**Interleukin enhancer-binding factor 3a (ilf3a) in Danio rerio**

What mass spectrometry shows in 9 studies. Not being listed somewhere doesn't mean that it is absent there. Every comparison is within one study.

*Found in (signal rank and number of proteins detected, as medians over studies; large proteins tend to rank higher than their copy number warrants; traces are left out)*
  PAC2 cells: no. 1000 of 6400 (1 study)
  larva: no. 1100 of 3700 (2 studies, 920 to 1200)
  gastrointestinal tract: no. 820 of 1700 (1 study)
  atrium: no. 2000 of 5300 (1 study)
  ventricle: no. 2100 of 5000 (1 study)
  sperm: no. 2300 of 4700 (1 study)
  embryo: no. 2100 of 3800 (1 study)
  larval trunk: no. 2800 of 5700 (1 study)
  liver: no. 2700 of 5200 (1 study)